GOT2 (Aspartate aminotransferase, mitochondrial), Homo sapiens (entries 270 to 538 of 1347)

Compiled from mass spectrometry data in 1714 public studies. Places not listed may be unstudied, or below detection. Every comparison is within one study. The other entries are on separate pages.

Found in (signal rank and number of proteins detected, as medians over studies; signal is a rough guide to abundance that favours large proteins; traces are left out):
- HD-MB03 cells  rank 210 of 4300 (2 studies, 110 to 300)
- keratinocytes  rank 200 of 4100 (6 studies, 97 to 340)
- exocrine pancreas  rank 240 of 5800 (2 studies)
- mesangial cells  rank 260 of 6800 (1 study)
- ACHN cells  rank 180 of 3400 (1 study)
- WM239A cells  rank 270 of 7200 (1 study)
- OV231 cells  rank 270 of 7200 (1 study)
- H1975 cells  rank 180 of 3000 (1 study)
- 22Rv1 cells  rank 230 of 5100 (9 studies, middle half 180 to 420)
- SK-BR-3 cells  rank 240 of 5600 (3 studies, 190 to 900)
- MKN cells  rank 150 of 2200 (1 study)
- internal thoracic artery endothelial cells  rank 180 of 3000 (1 study)
- peripheral blood AML blasts  rank 240 of 5500 (1 study)
- neurons  rank 240 of 5800 (1 study)
- glioblastoma  rank 190 of 3400 (8 studies, middle half 120 to 410)
- adipose tissue mast cells  rank 180 of 3000 (1 study)
- AC16 cells  rank 260 of 6500 (2 studies, 220 to 300)
- IMR-90 cells  rank 280 of 7500 (1 study)
- MDA-MB-468 cells  rank 240 of 5600 (5 studies, 200 to 410)
- honeycomb cyst airway  rank 200 of 3500 (1 study)
- HPAF-II cells  rank 170 of 2700 (3 studies, 170 to 290)
- T24 cells  rank 220 of 4400 (4 studies, 100 to 1300)
- medulla oblongata  rank 180 of 2900 (1 study)
- HEL92.1.7 cells  rank 250 of 5800 (1 study)
- liver microtissues  rank 120 of 1300 (1 study)
- epithelial cells  rank 180 of 2900 (1 study)
- A549 cells  rank 260 of 6200 (33 studies, middle half 200 to 350)
- CHP-212 cells  rank 140 of 1900 (1 study)
- U2OS cells  rank 230 of 4800 (20 studies, middle half 150 to 310)
- GP2d cells  rank 260 of 6200 (1 study)
- coronary artery endothelial cells  rank 230 of 4700 (3 studies, 200 to 430)
- HAP1 cells  rank 280 of 7000 (12 studies, middle half 260 to 380)
- A2780 cells  rank 260 of 6100 (4 studies, 200 to 310)
- ventricular zone  rank 170 of 2600 (1 study)
- A549 cells (Homo sapiens with Influenza A virus)  rank 280 of 7100 (4 studies, 58 to 400)
- cortical neurons  rank 160 of 2200 (1 study)
- C-28/I2 cells  rank 210 of 3800 (1 study)
- double-positive cells  rank 260 of 5800 (1 study)
- osteoblasts  rank 290 of 7100 (1 study)
- fibroblasts (Homo sapiens with Human betaherpesvirus 5)  rank 280 of 6900 (1 study)
- skin mast cells  rank 190 of 2900 (1 study)
- HEK293 cells  rank 250 of 5300 (54 studies, middle half 160 to 320)
- HaCaT cells  rank 170 of 2300 (10 studies, middle half 130 to 180)
- HUVEC  rank 270 of 6000 (7 studies, 150 to 520)
- SiHa cells  rank 130 of 1400 (1 study)
- HSC-6 cells  rank 200 of 3200 (1 study)
- Jurkat cells  rank 260 of 5600 (19 studies, middle half 240 to 580)
- H292 cells  rank 140 of 1700 (1 study)
- pancreatic neuroendocrine neoplasm  rank 290 of 7000 (1 study)
- OPM-2 cells  rank 310 of 8100 (1 study)
- SCC-25 cells  rank 200 of 3300 (1 study)
- A549 cells (Homo sapiens with Influenza B virus)  rank 260 of 5300 (1 study)
- cerebral organoids  rank 260 of 5400 (9 studies, middle half 190 to 320)
- olfactory neuroepithelial cells  rank 190 of 2900 (1 study)
- hTERT-BJ-5ta fibroblasts  rank 170 of 2300 (1 study)
- CD4+ T cells  rank 250 of 5200 (4 studies, 150 to 400)
- iPSC-derived astrocytes  rank 290 of 6800 (4 studies, 110 to 540)
- Ishikawa cells  rank 260 of 5400 (2 studies, 170 to 350)
- HEK293T cells  rank 250 of 4900 (49 studies, middle half 170 to 480)
- brain parenchyma  rank 85 of 570 (1 study)
- glioblastoma stem cells  rank 190 of 2900 (2 studies, 87 to 300)
- telencephalic organoids  rank 280 of 5900 (1 study)
- 2102Ep cells  rank 200 of 3200 (1 study)
- H4 cells  rank 260 of 5100 (1 study)
- AGS cells  rank 260 of 5300 (3 studies, 250 to 330)
- HPNE cells  rank 250 of 4900 (1 study)
- EGI-1 cells  rank 270 of 5800 (1 study)
- T47D cells  rank 240 of 4300 (8 studies, middle half 160 to 360)
- DLD-1 cells  rank 220 of 3800 (9 studies, middle half 190 to 310)
- dermal microvascular endothelial cells  rank 300 of 6700 (2 studies, 110 to 480)
- granulosa cells  rank 230 of 4000 (4 studies, 130 to 360)
- pancreatic duct-like organoids  rank 260 of 5200 (2 studies, 190 to 340)
- aortic endothelial cells  rank 290 of 6100 (2 studies, 150 to 430)
- SK-N-SH cells (Homo sapiens with Severe acute respiratory syndrome coronavirus 2)  rank 250 of 4600 (1 study)
- LX-2 cells  rank 310 of 7300 (2 studies, 170 to 460)
- iPSC-derived cardiomyocyte differentiation culture  rank 240 of 4400 (1 study)
- pancreas  rank 220 of 3600 (6 studies, 190 to 740)
- KMS-34 cells  rank 250 of 4700 (1 study)
- breast cell lines  rank 180 of 2300 (1 study)
- NCI-H23 cells  rank 280 of 5400 (2 studies, 77 to 470)
- ERα-CALUX cells  rank 260 of 4700 (1 study)
- iPSC-derived neuronal cells  rank 330 of 7600 (1 study)
- SCC13 cells  rank 250 of 4400 (1 study)
- PC-3 cells  rank 290 of 5800 (10 studies, middle half 240 to 360)
- dermal lymphatic endothelial cells  rank 260 of 4600 (1 study)
- MEG-01 cells  rank 320 of 7300 (2 studies, 220 to 430)
- HepAD38 cells  rank 250 of 4400 (1 study)
- A549 cells (Homo sapiens with Severe acute respiratory syndrome coronavirus 2)  rank 240 of 4100 (4 studies, 200 to 320)
- H226 cells  rank 220 of 3100 (1 study)
- kidney  rank 200 of 2700 (10 studies, middle half 120 to 230)
- UPMM2 cells  rank 210 of 3000 (1 study)
- fibroblasts (Homo sapiens with human cytomegalovirus)  rank 310 of 6600 (1 study)
- A375 cells  rank 290 of 5600 (16 studies, middle half 270 to 360)
- endothelial colony forming cells  rank 350 of 8300 (1 study)
- differentiated neural progenitor cells  rank 300 of 5900 (1 study)
- KG-1 cells  rank 300 of 6000 (1 study)
- lentoid bodies  rank 360 of 8700 (1 study)
- Burkitt lymphoma tumor  rank 270 of 4900 (1 study)
- embryonic stem cells  rank 330 of 7100 (6 studies, 100 to 510)
- U-87 MG cells  rank 280 of 5200 (4 studies, 230 to 1100)
- Ewing sarcoma xenograft tumors (Homo sapiens with Mus musculus)  rank 300 of 5600 (1 study)
- AML cells  rank 300 of 5800 (4 studies, 150 to 2100)
- PC-3 and PC-3M cells  rank 200 of 2600 (1 study)
- KM12L4a cells  rank 300 of 5600 (1 study)
- OVCAR-8 cells  rank 310 of 6000 (3 studies, 280 to 480)
- 1321N1 cells  rank 410 of 11000 (1 study)
- SKM-1 cells  rank 310 of 6000 (1 study)
- colon organoids  rank 230 of 3300 (3 studies, 200 to 300)
- KG-1a cells  rank 310 of 6000 (1 study)
- PEO1 cells  rank 320 of 6300 (1 study)
- 3D bone model  rank 230 of 3300 (1 study)
- trophectoderm-like cells  rank 370 of 8600 (1 study)
- ALL-SIL cells  rank 230 of 3300 (1 study)
- LPS141 cells  rank 330 of 6600 (1 study)
- NT2 cells  rank 310 of 6100 (2 studies, 270 to 360)
- NUGC cells  rank 190 of 2200 (1 study)
- BT-549 cells  rank 310 of 5900 (4 studies, 140 to 570)
- SK-HEP-1 cells  rank 240 of 3600 (1 study)
- AML blasts  rank 310 of 5800 (2 studies, 190 to 420)
- metastatic pancreatic ductal adenocarcinoma tumor  rank 340 of 7000 (1 study)
- MCF10A cells  rank 240 of 3400 (11 studies, middle half 220 to 310)
- HCT116 cells  rank 290 of 5100 (34 studies, middle half 230 to 440)
- thyroid gland  rank 260 of 4000 (3 studies, 240 to 370)
- kidney cortex  rank 230 of 3100 (3 studies, 100 to 340)
- HT-1080 cells  rank 290 of 5000 (5 studies, 190 to 340)
- diffuse intrinsic pontine glioma cells  rank 210 of 2600 (1 study)
- hippocampal graft (Homo sapiens with Mus musculus)  rank 360 of 7600 (1 study)
- small airway  rank 210 of 2600 (1 study)
- iPSC-derived microglia  rank 280 of 4800 (4 studies, 200 to 700)
- CCRF-CEM cells  rank 250 of 3600 (1 study)
- H1944 cells  rank 210 of 2700 (1 study)
- RCC4 cells  rank 330 of 6300 (1 study)
- brain microvascular endothelial cells  rank 290 of 4900 (5 studies, 220 to 410)
- SUP-T1 cells  rank 220 of 2700 (2 studies, 140 to 290)
- CD8+ CAR-T cells  rank 330 of 6400 (1 study)
- DKFZ-BT40 cells  rank 310 of 5600 (1 study)
- HFFF-TERT fibroblasts (Homo sapiens with Human betaherpesvirus 5)  rank 350 of 7000 (2 studies, 280 to 420)
- neuroepithelial stem cells  rank 240 of 3200 (1 study)
- QBI-293 cells  rank 350 of 7000 (1 study)
- ovarian tumor  rank 360 of 7300 (3 studies, 340 to 660)
- amniotic fluid cells  rank 220 of 2700 (1 study)
- SKOV3-IP1 cells  rank 330 of 6300 (1 study)
- LNCaP-abl cells  rank 180 of 1900 (1 study)
- stem cell-derived islets  rank 290 of 4700 (1 study)
- craniopharyngioma  rank 250 of 3600 (1 study)
- prostate  rank 210 of 2500 (3 studies, 85 to 340)
- ovarian carcinoma  rank 280 of 4400 (1 study)
- CD8+ T cell clones  rank 230 of 2800 (1 study)
- Caki-1 cells  rank 200 of 2200 (3 studies, 85 to 250)
- intervertebral disc (Homo sapiens with Mycobacterium tuberculosis)  rank 160 of 1400 (1 study)
- RS4;11 cells  rank 330 of 5800 (1 study)
- trigeminal ganglion  rank 210 of 2300 (1 study)
- neural progenitor cells  rank 330 of 5700 (5 studies, 210 to 570)
- SD-1 cells  rank 330 of 5700 (1 study)
- colorectal tumor  rank 270 of 4000 (5 studies, 180 to 380)
- HepaRG cells  rank 200 of 2200 (3 studies, 140 to 210)
- AsPC-1 cells  rank 270 of 4000 (3 studies, 210 to 390)
- white matter  rank 190 of 2000 (6 studies, 52 to 380)
- MDA-MB-231-LM2 cells  rank 330 of 5600 (1 study)
- HL-60 cells  rank 300 of 4600 (6 studies, 160 to 1100)
- pancreatic ductal adenocarcinoma xenograft (Homo sapiens with Mus musculus)  rank 230 of 2800 (1 study)
- Panc 10.05 cells  rank 320 of 5500 (1 study)
- jejunal enterocytes  rank 340 of 6200 (1 study)
- UPMM3 cells  rank 250 of 3200 (1 study)
- NCI-H1568 cells  rank 370 of 7200 (1 study)
- SET-2 cells  rank 340 of 5900 (1 study)
- RMG-1 cells  rank 220 of 2500 (1 study)
- SUIT-2 cells  rank 210 of 2300 (2 studies, 210 to 220)
- Hs 766T cells  rank 220 of 2400 (2 studies, 140 to 290)
- iPSC-derived astrocytes (Homo sapiens with JC polyomavirus)  rank 380 of 7600 (1 study)
- SNU-423 cells  rank 360 of 6600 (1 study)
- NCI-H660 cells  rank 430 of 9500 (1 study)
- testis  rank 280 of 3900 (2 studies, 200 to 350)
- pericytes (Homo sapiens with Human immunodeficiency virus 1 with Severe acute respiratory syndrome coronavirus 2)  rank 360 of 6500 (1 study)
- SUM159PT cells  rank 330 of 5600 (6 studies, 240 to 1400)
- UMRC-2 cells  rank 220 of 2400 (1 study)
- iPSC-derived cardioids  rank 300 of 4600 (1 study)
- hESC-derived organoids  rank 380 of 7200 (1 study)
- ES-2 cells  rank 310 of 4800 (1 study)
- C1R cells  rank 210 of 2200 (1 study)
- kidney endothelial cells  rank 420 of 8500 (1 study)
- KKU-100 cells  rank 51 of 130 (1 study)
- GAMG cells  rank 380 of 7000 (2 studies, 370 to 390)
- RPTEC/TERT1 cells  rank 260 of 3300 (2 studies, 250 to 270)
- placental villi (Homo sapiens with Zika virus)  rank 260 of 3200 (1 study)
- prostate tumor xenograft  rank 180 of 1500 (1 study)
- umbilical vein endothelial cells  rank 290 of 4100 (6 studies, 210 to 440)
- induced regulatory T cells  rank 270 of 3500 (1 study)
- jejunal mucosa  rank 370 of 6400 (1 study)
- blood outgrowth endothelial cells  rank 420 of 8300 (1 study)
- peripheral blood leukemia cells  rank 340 of 5600 (3 studies, 240 to 500)
- CD3+ T cells  rank 260 of 3100 (1 study)
- Expi293F cells  rank 270 of 3400 (1 study)
- lung endothelial cells  rank 430 of 8500 (1 study)
- bone marrow mesenchymal stem cells  rank 290 of 4000 (3 studies, 260 to 300)
- DAOY cells  rank 360 of 5900 (2 studies, 260 to 450)
- N/TERT keratinocytes  rank 320 of 4700 (1 study)
- brain endothelial cells  rank 430 of 8500 (1 study)
- HLE-B3 cells  rank 320 of 4600 (1 study)
- iPS cells  rank 270 of 3400 (5 studies, 260 to 310)
- Kasumi-1 cells  rank 310 of 4500 (3 studies, 240 to 360)
- NB4 cells  rank 330 of 4900 (2 studies, 300 to 350)
- HPDE cells  rank 240 of 2500 (1 study)
- CaOV3 cells  rank 330 of 5000 (1 study)
- ReN-derived astrocytes  rank 230 of 2300 (1 study)
- LS174T cells  rank 320 of 4700 (2 studies, 160 to 480)
- intracellular in epithelial cells (Pseudomonas aeruginosa with Homo sapiens)  rank 310 of 4200 (1 study)
- MRC-5 cells (Homo sapiens with Simian adenovirus Y25 with Severe acute respiratory syndrome coronavirus 2)  rank 360 of 5900 (1 study)
- LM3 cells  rank 340 of 5300 (1 study)
- B-ALL cells  rank 200 of 1800 (1 study)
- Huh1 cells  rank 360 of 5900 (2 studies, 270 to 460)
- K562 cells  rank 370 of 5900 (23 studies, middle half 220 to 590)
- epidermal keratinocytes  rank 260 of 2900 (3 studies, 80 to 260)
- colon mucosa  rank 290 of 3700 (4 studies, 250 to 420)
- iris  rank 250 of 2800 (1 study)
- MOLM-13 cells  rank 330 of 4800 (4 studies, 180 to 520)
- skin organoid epidermis  rank 400 of 7100 (1 study)
- 143B cells  rank 320 of 4500 (1 study)
- PLB-985 cells  rank 370 of 5900 (1 study)
- iPSC-derived myoblasts  rank 360 of 5700 (1 study)
- mobilized peripheral blood CD34+ cells  rank 440 of 8300 (1 study)
- liver endothelial cells  rank 440 of 8400 (1 study)
- colon  rank 320 of 4300 (9 studies, middle half 150 to 350)
- triple-negative breast cancer cells  rank 230 of 2300 (1 study)
- stem cell-derived cerebral organoids  rank 360 of 5600 (1 study)
- microglia  rank 410 of 7200 (1 study)
- MEL202 R625G-DEG cells  rank 430 of 7900 (1 study)
- IMR-32 cells  rank 270 of 3200 (1 study)
- Hep3B2.1-7 cells  rank 390 of 6600 (1 study)
- epidermis of skin equivalent  rank 300 of 3700 (1 study)
- LN-229 cells  rank 260 of 2900 (1 study)
- UM-UC-3 cells  rank 320 of 4100 (2 studies, 310 to 320)
- pancreatic tumor epithelium  rank 280 of 3200 (1 study)
- exocrine pancreas parenchyma  rank 240 of 2500 (1 study)
- HT-29 cells  rank 420 of 7100 (6 studies, 150 to 1100)
- urothelial tumor cells  rank 300 of 3700 (1 study)
- placental villi  rank 280 of 3200 (1 study)
- OE19 cells  rank 280 of 3200 (1 study)
- HFF-1 cells  rank 340 of 4700 (4 studies, 250 to 460)
- pancreatic cancer cell lines  rank 300 of 3500 (1 study)
- pericytes (Homo sapiens with Severe acute respiratory syndrome coronavirus 2)  rank 400 of 6500 (1 study)
- foreskin fibroblasts  rank 270 of 3000 (3 studies, 100 to 800)
- urinary bladder  rank 280 of 3100 (2 studies, 110 to 440)
- regulatory T cells  rank 280 of 3100 (1 study)
- ECRF24 cells  rank 290 of 3300 (1 study)
- A549-ACE2 cells (Homo sapiens with Severe acute respiratory syndrome coronavirus 2)  rank 380 of 5700 (3 studies, 150 to 410)
- ML-2 cells  rank 380 of 5800 (1 study)
- HSB-2 cells  rank 290 of 3300 (1 study)
- cardiac endothelial cells  rank 460 of 8400 (1 study)
- MCF7 cells  rank 330 of 4200 (37 studies, middle half 220 to 480)
- HK-2 cells (Homo sapiens with Severe acute respiratory syndrome coronavirus 2)  rank 330 of 4300 (1 study)
- cardiac microtissue  rank 290 of 3300 (1 study)
- SK-OV-3 cells  rank 340 of 4400 (4 studies, 260 to 1000)
- synovial membrane  rank 420 of 7000 (1 study)
- HFFF2 cells  rank 420 of 6700 (1 study)
- ascending colon  rank 240 of 2300 (1 study)
- iPSC-derived macrophages  rank 340 of 4500 (4 studies, 240 to 700)
- melanoma  rank 440 of 7300 (3 studies, 340 to 450)
- olfactory mucosa  rank 300 of 3300 (1 study)
- MDA-MB-231 cells  rank 330 of 4200 (39 studies, middle half 220 to 450)
- H1688 cells  rank 240 of 2200 (1 study)
- pleura  rank 390 of 5500 (1 study)
- HFE cells  rank 210 of 1700 (1 study)
- OVSAHO cells  rank 370 of 5000 (1 study)
- cancer cell lines  rank 440 of 6900 (2 studies, 370 to 500)
- dental pulp stem cells  rank 350 of 4400 (1 study)
- Capan-2 cells  rank 260 of 2400 (3 studies, 150 to 330)
- A549-ACE2 cells (Homo sapiens with Severe acute respiratory syndrome-related coronavirus)  rank 400 of 5700 (1 study)
- HCCLM3 cells  rank 400 of 5800 (1 study)